Title: ABC transporter related protein (ZMO1017) in Zymomonas mobilis

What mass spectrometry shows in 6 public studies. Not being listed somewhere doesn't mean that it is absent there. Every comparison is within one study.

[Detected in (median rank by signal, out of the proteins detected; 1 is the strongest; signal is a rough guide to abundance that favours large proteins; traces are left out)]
  cultured cells  no. 910 of 1500 (6 studies, 800 to 990)

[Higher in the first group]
  cellobiose-adapted growth vs glucose growth, in extracellular fraction (culture supernatant) of Zymomonas mobilis ZM4 expressing Caulobacter crescentus glycosyl hydrolase GH3: 1.9x (n=3)
  sucrose-adapted growth vs glucose growth, in extracellular fraction (culture supernatant) of Zymomonas mobilis ZM4 expressing Caulobacter crescentus glycosyl hydrolase GH3: 1.6x (n=3)
  0.3 M ethanol vs untreated minimal medium, in Zymomonas mobilis ZM4 cultures grown anaerobically: 1.5x (n=3)